## Acp2, Lysosomal acid phosphatase in Mus musculus

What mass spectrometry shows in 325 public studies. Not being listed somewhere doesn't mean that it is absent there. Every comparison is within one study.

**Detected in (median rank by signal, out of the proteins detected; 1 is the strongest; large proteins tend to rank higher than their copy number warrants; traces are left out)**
  splenic red pulp macrophages | no. 470 of 6400 (1 study)
  cardiomyocytes | no. 470 of 5500 (1 study)
  cultured hippocampal neurons | no. 600 of 4400 (1 study)
  podocytes | no. 790 of 7400 (1 study)
  Hoxb8-derived macrophages | no. 710 of 4300 (1 study)
  preosteoclasts | no. 820 of 5600 (1 study)
  urine | no. 460 of 1300 (2 studies, 440 to 480)
  gonadal white adipocytes | no. 1200 of 7600 (1 study)
  spinal cord stem cell cultures | no. 960 of 4900 (1 study)
  cultured microglia | no. 1200 of 7000 (1 study)
  macrophages | no. 1000 of 5500 (2 studies, 730 to 1300)
  liver-recruited macrophages | no. 960 of 4600 (1 study)
  bone marrow-derived macrophages | no. 980 of 4300 (12 studies, middle half 760 to 1900)
  intestine | no. 1400 of 7600 (3 studies, 1300 to 2400)
  nucleus pulposus | no. 1100 of 4300 (1 study)
  cerebrospinal fluid | no. 700 of 1900 (4 studies, 680 to 960)
  lymph node fibroblastic reticular cells | no. 860 of 2800 (1 study)
  cortex | no. 1400 of 6700 (1 study)
  hippocampal neurons | no. 1400 of 7300 (2 studies, 1300 to 1600)
  calvarial osteoblasts | no. 1200 of 4800 (1 study)
  dorsal root ganglion macrophages | no. 740 of 1900 (1 study)
  immortalized bone marrow-derived macrophages | no. 1000 of 3500 (3 studies, 1000 to 1900)
  jejunum | no. 1600 of 7600 (2 studies, 1200 to 2000)
  microglia | no. 1500 of 6000 (9 studies, middle half 1200 to 1600)
  spinal cord macrophages | no. 1800 of 8400 (1 study)
  pancreatic epithelial cells | no. 1500 of 5400 (1 study)
  skin fibroblasts | no. 1500 of 5400 (1 study)
  reprogrammed hepatocytes | no. 1300 of 3800 (1 study)
  pulmonary artery smooth muscle cells | no. 1000 of 2200 (1 study)
  visceral adipose tissue | no. 2000 of 8700 (1 study)
  ovary | no. 1800 of 6900 (2 studies, 1600 to 2100)
  hepatocytes | no. 1800 of 6600 (3 studies, 1700 to 3700)
  cortical neurons | no. 1700 of 6000 (5 studies, 1000 to 4000)
  subcutaneous adipose tissue | no. 2100 of 8700 (1 study)
  bone marrow-derived macrophages (Mus musculus with Mycobacterium avium) | no. 1100 of 2100 (1 study)
  alveolar macrophages | no. 1500 of 4000 (1 study)
  mast cells | no. 1900 of 6600 (1 study)
  hepatoma cells | no. 2200 of 8600 (1 study)
  primary neurons | no. 2300 of 9200 (1 study)
  spleen | no. 2000 of 7000 (10 studies, middle half 1600 to 2200)
  epididymal white adipose tissue | no. 2000 of 6700 (2 studies, 1600 to 2400)
  subcutaneous white adipose tissue | no. 1900 of 6100 (3 studies, 1600 to 2500)
  gonadal adipose tissue | no. 2000 of 6400 (1 study)
  kidney glomerulus | no. 2400 of 8800 (1 study)
  J774A.1 cells | no. 2000 of 5900 (1 study)
  pancreatic cancer cells | no. 2200 of 7100 (1 study)
  tenocytes | no. 2000 of 6200 (1 study)
  GT1-7 cells | no. 1600 of 3700 (1 study)
  astrocytes | no. 2200 of 6800 (2 studies, 1400 to 2900)
  fibroblasts | no. 2100 of 6400 (2 studies, 1700 to 2600)
  femur | no. 2100 of 6200 (1 study)
  intestinal crypts | no. 1700 of 4100 (1 study)
  bone marrow-derived dendritic cells (Mus musculus with Murine coronavirus) | no. 1400 of 2600 (1 study)
  dorsal root ganglion | no. 2400 of 7900 (3 studies, 2200 to 3600)
  bone marrow | no. 2400 of 7600 (2 studies, 2300 to 2400)
  bone marrow-derived dendritic cells | no. 1400 of 2600 (1 study)
  cerebellum | no. 2100 of 6000 (4 studies, 200 to 3600)
  KP-1 cells | no. 1700 of 3600 (1 study)
  pancreatic islets | no. 2300 of 7200 (4 studies, 1300 to 3000)
  cortical cultures (Mus musculus with Human alphaherpesvirus 1) | no. 1800 of 4100 (1 study)
  cortical cultures | no. 1900 of 4200 (1 study)
  embryonic cerebral cortex | no. 2200 of 6200 (2 studies, 1800 to 2600)
  C2C12 cells | no. 2200 of 6100 (2 studies, 1300 to 3100)
  forearm bone | no. 2300 of 6400 (1 study)
  mammary xenograft tumor (Homo sapiens with Mus musculus) | no. 2600 of 8100 (1 study)
  pericytes | no. 2100 of 5000 (1 study)
  hypothalamus | no. 2500 of 6700 (4 studies, 1700 to 3200)
  small intestine | no. 2500 of 6900 (1 study)
  cortical astrocytes | no. 2500 of 6500 (1 study)
  pelvis | no. 2400 of 6100 (1 study)
  lineage-negative bone marrow cells | no. 1900 of 4000 (1 study)
  BV-2 cells | no. 2800 of 8100 (1 study)
  glomerulus | no. 2500 of 6300 (3 studies, 2000 to 2700)
  brain endothelial cells | no. 2300 of 5500 (3 studies, 2100 to 2800)
  thalamus | no. 2900 of 8800 (1 study)
  embryo head | no. 2700 of 7400 (1 study)
  primary hepatocytes | no. 2200 of 4900 (2 studies, 2200 to 2300)
  skeletal muscle | no. 2800 of 7500 (2 studies, 2000 to 3600)
  cardiac outflow tract | no. 2600 of 6200 (1 study)
  immortalized macrophages | no. 2300 of 4900 (1 study)
  forebrain excitatory neurons | no. 2300 of 4700 (1 study)
  large intestine | no. 2900 of 7300 (1 study)
  peritoneal macrophages | no. 2800 of 6800 (1 study)
  liver sinusoidal endothelial cells | no. 2700 of 6500 (1 study)
  bEnd.3 cells | no. 2500 of 5300 (2 studies, 2400 to 2600)
  MIN6 cells | no. 3100 of 8300 (1 study)
  brown adipose tissue | no. 2600 of 5600 (6 studies, 2600 to 3000)
  embryonic fibroblasts | no. 2800 of 6500 (18 studies, middle half 1900 to 3400)
  spinal cord neural stem cells | no. 2600 of 5400 (1 study)
  pancreas | no. 3100 of 7400 (2 studies, 3000 to 3100)
  hippocampus | no. 2800 of 6000 (15 studies, middle half 2500 to 3400)
  colon | no. 3200 of 8200 (4 studies, 2500 to 3800)
  intestinal epithelial cells | no. 3100 of 7300 (1 study)
  Y1 cells | no. 2200 of 3400 (1 study)
  thymus | no. 3300 of 7900 (2 studies, 3100 to 3500)
  small intestine epithelium | no. 2600 of 4900 (1 study)
  testis | no. 3400 of 8400 (3 studies, 3200 to 4700)
  neuroblastoma tumor | no. 3400 of 8200 (2 studies, 2400 to 4400)
  cerebral cortex | no. 3100 of 6900 (6 studies, 620 to 4200)
  cortico-hippocampal neurons | no. 2300 of 3800 (1 study)
  NIH-3T3 cells | no. 2700 of 4900 (5 studies, 2600 to 3500)
  N9 microglia | no. 3000 of 6300 (1 study)
  striatum | no. 3400 of 7800 (3 studies, 2300 to 3500)
  C2C12 myotubes | no. 2400 of 3800 (3 studies, 950 to 2500)
  KPK cells | no. 2400 of 3700 (1 study)
  neural stem cells | no. 3200 of 6500 (2 studies, 2400 to 3900)
  lung | no. 3400 of 7400 (8 studies, middle half 2800 to 4100)
  IMG microglial cells | no. 3500 of 7700 (2 studies, 3400 to 3700)
  stomach | no. 3500 of 7700 (3 studies, 2700 to 4100)
  liver | no. 3000 of 5700 (45 studies, middle half 2400 to 3600)
  retina | no. 3200 of 6100 (5 studies, 2400 to 3400)
  thoracic aorta | no. 3600 of 7900 (1 study)
  brain | no. 3200 of 6300 (22 studies, middle half 2500 to 3700)
  adipose tissue | no. 3300 of 6500 (1 study)
  kidney | no. 3200 of 6200 (10 studies, middle half 3000 to 3600)
  osteoclasts | no. 2400 of 3400 (1 study)
  calvaria | no. 2800 of 4600 (1 study)
  lung tumor | no. 3100 of 5500 (1 study)
  lung fibroblasts | no. 3500 of 7100 (1 study)
  RAW264.7 cells | no. 2900 of 4900 (3 studies, 1000 to 3100)
  muscle | no. 2500 of 3500 (1 study)
  B16 cells | no. 3200 of 5600 (1 study)
  BMA3.1A7 cells | no. 3200 of 5500 (1 study)
  nucleus accumbens | no. 3100 of 5400 (1 study)
  colon epithelial cells | no. 3200 of 5800 (2 studies, 2000 to 4500)
  liver endothelial cells | no. 2700 of 4100 (1 study)
  distal colon | no. 3300 of 6000 (1 study)
  quadriceps muscle | no. 2800 of 4000 (1 study)
  small cell lung cancer cells | no. 3300 of 5700 (1 study)
  CD4+ T cells | no. 3700 of 7100 (1 study)
  primary myoblasts | no. 3400 of 6000 (1 study)
  heart | no. 3400 of 5900 (5 studies, 3100 to 3600)
  prefrontal cortex | no. 3500 of 6200 (3 studies, 2900 to 4000)
  muscle stem cells | no. 3400 of 5900 (2 studies)
  sciatic nerve | no. 3400 of 5800 (4 studies, 1900 to 4900)
  ileum | no. 3500 of 6100 (1 study)
  mIMCD-3 cells | no. 3200 of 5100 (2 studies, 2800 to 3600)
  soleus muscle | no. 3000 of 4500 (2 studies, 2900 to 3200)
  gastruloids | no. 3000 of 4400 (1 study)
  posterior presomitic mesoderm | no. 4000 of 7400 (1 study)
  anterior presomitic mesoderm | no. 4000 of 7500 (1 study)
  blood myeloid cells | no. 3600 of 6000 (1 study)
  neocortex | no. 3400 of 5100 (1 study)
  NSC-34 cells | no. 3800 of 6300 (1 study)
  forebrain | no. 4200 of 7600 (1 study)
  diaphragm | no. 3800 of 6100 (1 study)
  glomeruli | no. 4800 of 9700 (1 study)
  somites | no. 4200 of 7500 (1 study)
  colon epithelium (Mus musculus with Citrobacter rodentium) | no. 3900 of 6300 (1 study)
  kidney tubules | no. 4000 of 6600 (1 study)
  proximal colon | no. 3800 of 5900 (1 study)
  LLC cells | no. 3700 of 5500 (1 study)
  ML-1 cells | no. 4200 of 7000 (1 study)
  AML cells | no. 3800 of 5600 (1 study)
  B16-F10 cells | no. 4600 of 7400 (1 study)
  bone marrow inflammatory monocytes | no. 4500 of 6700 (1 study)
  round spermatids | no. 4900 of 7000 (1 study)
  Hepa 1-6 cells | no. 5300 of 7800 (1 study)

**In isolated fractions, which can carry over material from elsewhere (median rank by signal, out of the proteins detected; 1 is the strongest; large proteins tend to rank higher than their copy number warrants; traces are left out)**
  brain, peptide fraction (molecular weight cut-off filtrate) | no. 180 of 630 (1 study)
  bone marrow-derived macrophages, phagosomes | no. 410 of 2100 (1 study)
  hepatic stellate cells, membranes | no. 820 of 3900 (1 study)
  dental epithelium, nucleus | no. 590 of 2000 (1 study)
  small intestinal epithelial cells, membranes | no. 1100 of 6400 (1 study)
  iKras PDAC cells, RNA-bound proteins (OOPS interface) | no. 790 of 2600 (1 study)
  gonadal white adipocytes, culture medium | no. 1300 of 6900 (1 study)
  GT1-7 cells, light organelle pellet | no. 950 of 3500 (1 study)
  mesothelial cells, membranes | no. 1300 of 6000 (1 study)
  bone marrow, membranes | no. 2200 of 8500 (1 study)

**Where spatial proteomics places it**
  lysosome | E14TG2a cells

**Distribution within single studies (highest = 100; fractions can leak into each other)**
  cultured microglia 100, microglia 44, BV-2 cells 20
  spleen 100, subcutaneous white adipose tissue 83, gonadal adipose tissue 77, bone marrow 59, down to skeletal muscle 26
  fractions of 4T1 cells: motile vesicles 100, 2800 g pellet 54, blebbisomes 39, small extracellular vesicles 29, down to large extracellular vesicles 20

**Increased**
  secreted proteins in concentrated culture supernatant of mouse 9091 pancreatic cancer cells | trametinib plus nintedanib (7 days) vs untreated | 3.2× (n=3)
  cytoplasmic fraction of bone marrow cells from INR leukemic mice co-cultured with bone marrow endothelial cells | Compound 27 Elovl1 inhibitor (5 days) vs vehicle | 2.4× (n=3)
  membrane fraction of bone marrow cells from INR leukemic mice co-cultured with bone marrow endothelial cells | Compound 27 Elovl1 inhibitor (7 days) vs vehicle | 2.6× (n=3)
  bone marrow-derived macrophages from mice | LPS (48 h) vs untreated, wild type | 2.1× (n=3)
  mouse CD8 T cells activated and expanded in culture for 8 days | SGC-0946 vs DMSO | 1.8× (n=4)
  cerebrospinal fluid of 3-month-old C57BL/6J mice | pexidartinib (PLX3397) microglia depletion vs untreated control | 1.5× (n=9)
  corpus callosum of mice | lysolecithin lesion at 7 dpi vs no injection | 1.8× (n=4)
  cultured mouse cells with wild-type ZNG1 | Beng50 vs untreated, wild-type cells | quantified only in WT Beng50 (n=4)
  mouse EPP2 pancreatic cancer cells with doxycycline-induced Cas9 | Elp3 knockout vs control, both with 50 nM rapamycin | 1.9× (n=5)
  mouse embryonic stem cell-derived gastruloids | 48 h vs 0 h | 1.8× (n=3)
  mouse embryonic stem cell-derived gastruloids | 72 h vs 0 h | 2.5× (n=3)
  mouse embryonic stem cell-derived gastruloids | 96 h vs 0 h | 3.1× (n=3)
  mouse embryonic stem cell-derived gastruloids | 120 h vs 0 h | 3.7× (n=3)
  peptidisc membrane protein library from liver of mice | high-fat diet with ethanol in drinking water vs untreated | 4.6× (n=3)
  liver of mice | liver-specific Lonp1 knockout vs wild type | 1.7× (n=3)
  liver of adult male mice | fast food-mimicking diet vs low-fat diet, both at 22 °C for 24 weeks | 1.6× (n=6)
  lung tissue of mice | bleomycin-induced fibrosis at day 28 vs healthy day 0 | 1.9× (n=4)
  lung tissue of mice | bleomycin vs saline, in Vcan heterozygous mice | 2.5× (n=3)
  quiescent primary lung fibroblasts from mice, grown to confluence in culture | 450 mOsm/l medium vs 350 mOsm/l control, both at 37 °C | 1.4× (n=2)
  quiescent primary lung fibroblasts from mice, grown to confluence in culture | 32 °C vs 37 °C, both in 350 mOsm/l medium | 1.9× (n=2)
  macrophages differentiated in culture from mouse Hoxb8 progenitors with M-CSF | LPS (100 ng/ml, 24 h) vs untrained | 1.5× (n=4)
  macrophages differentiated in culture from mouse Hoxb8 progenitors with M-CSF | poly(I:C) (10 µg/ml, 24 h) vs untrained | 1.6× (n=4)
  matrix vesicles isolated from extracellular matrix of MC3T3-E1 mouse osteoblast cultures | day 21 vs day 7 of osteogenic differentiation | 1.9× (n=3)
  acutely isolated (CD11b MACS) microglia from mice | Cln3Δex7/8 homozygous vs control, at 3 months of age | 1.9× (n=5)
  acutely isolated (CD11b MACS) microglia from mice | Cln3Δex7/8 homozygous vs control, at 12 months of age | 1.9× (n=4)
  mouse NIH-3T3 fibroblasts | valinomycin vs vehicle | quantified only in Valinomycin (n=3)
  phagosomes isolated from RAW264.7 mouse macrophages | IFN-γ activation vs resting | 1.8× (n=3)
  back skin of adult mice | imiquimod with vehicle gel vs vehicle gel only | 1.8× (n=6)
  visceral white adipose tissue of adult male C57BL/6 mice | high-fat diet vs control diet | 1.6× (n=6)

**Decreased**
  brain of C57BL/6J mice | 4 weeks vs 1 week of age | 1.7× (n=9)
  mitochondria isolated from immortalized mouse brown adipocytes differentiated in culture | Mtch2 siRNA knockdown vs control siRNA | 1.6× (n=4)
  mouse C3H10T1/2 cells | Acly shRNA knockdown vs control | 1.5× (n=3)
  EpCAM+ colonic epithelial cells sorted from distal colon of C57BL/6 mice | wild-type C. rodentium-attached cells (6 dpi) vs uninfected | 1.3× (n=3)
  mouse embryonic fibroblasts and early iPSC colonies during reprogramming with Yamanaka factors | day 3 vs day 0 of reprogramming, wild-type | 3.3× (n=3)
  kidney of C57BL/6J mice | 4 weeks vs 1 week of age | 2× (n=10)
  Slc33a1 knockout KPK mouse lung cancer cells | Slc33a1 knockout with empty vector vs Slc33a1 cDNA add-back | 1.3× (n=3)
  mitochondria isolated from liver of adult C3H/HeJ mice | DEN-induced tumor vs saline-treated liver | 1.9× (n=8)
  liver of mice fed a choline-deficient, L-amino acid-defined, high-fat diet | CGI-58 ASO vs control ASO, both on CDAHFD | 2.2× (n=6)
  liver of mice fed a choline-deficient, L-amino acid-defined, high-fat diet | Cideb ASO vs control ASO, both on CDAHFD | 1.7× (n=6)
  liver of C57BL/6J mice | 4 weeks vs 1 week of age | 1.8× (n=10)
  CD11b-positive microglia isolated from cerebrum of mice | APP NL-G-F knock-in vs wild type, 12 months old | 1.5× (n=3)
  mouse MIN6 pancreatic beta-cells | Tmed6 knockdown vs control | 1.6× (n=4)
  neocortex lysate of CD-1 mice | P0 vs E17 | 2.2× (n=3)
  sciatic nerve of C57BL/6J mice | 14-week-old vs 4-week-old females | 1.6× (n=3)

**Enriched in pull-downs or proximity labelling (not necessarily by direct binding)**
  streptavidin pull-downs of V5-FZD4-BioID from mouse bEnd.3 brain endothelial cells vs streptavidin pull-downs of GFP-BioID from mouse bEnd.3 brain endothelial cells | FZD4-BioID pull-down vs GFP-BioID pull-down | 2.8× (n=2)
  anti-HA pull-downs from immortalized mouse embryonic fibroblasts | LysoTag lysosome IP vs mock IP, wild-type VPS35 | 41× (n=6)
  anti-HA pull-downs from immortalized mouse embryonic fibroblasts | LysoTag lysosome IP vs mock IP, VPS35 D620N | 66× (n=6)
  anti-HA pull-downs from homozygous VPS35 D620N knock-in mouse embryonic fibroblasts | LysoTag lysosome IP vs mock IP | 21× (n=6)
  TurboID streptavidin pull-downs from mouse embryonic fibroblast cells | TurboID pull-down vs general negative control | 2.8× (n=5)
  lysosomal immunoprecipitates from doxycycline-inducible Cas9 mouse embryonic fibroblasts expressing TMEM192 tags | TMEM192-3xHA Lyso-IP vs TMEM192-2xFlag control IP | 5.1× (n=4)
  lysosome immunoprecipitates from liver of adult mice | LysoTag (L+) lysosome IP vs control (L-) IP | 260× (n=3)
  anti-HA lysosome immunoprecipitates from mouse Neuro-2a neuroblastoma cells | TMEM192-3xHA anti-HA LysoIP vs untagged background, cells without human APOE | 22× (n=3)
  anti-HA lysosome immunoprecipitates from mouse Neuro-2a neuroblastoma cells | TMEM192-3xHA anti-HA LysoIP vs untagged background, cells expressing human APOE3 | 32× (n=3)
  anti-HA lysosome immunoprecipitates from mouse Neuro-2a neuroblastoma cells | TMEM192-3xHA anti-HA LysoIP vs untagged background, cells expressing human APOE4 | 11× (n=3)

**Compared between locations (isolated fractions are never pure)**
  extracellular vesicles from mouse 4T1 breast cancer cells | MoVes vs small EVs | 3.8× higher (n=3)
  extracellular vesicles from mouse 4T1 breast cancer cells | MoVes vs large EVs | 4.4× higher (n=3)
  Mus musculus | brain capillary fraction vs whole brain lysate | 1.5× higher (n=4)
  Mus musculus | isolated brain endothelial cells vs full brain tissue | 1.7× higher (n=4)
  Mus musculus | dorsal spinal cord vs dorsal root ganglia | 2.7× lower (n=6)
  FACS-sorted cells from mouse embryonic stem cell-derived gastruloids | RFP-positive vs reporter-negative cells | 1.7× higher (n=3)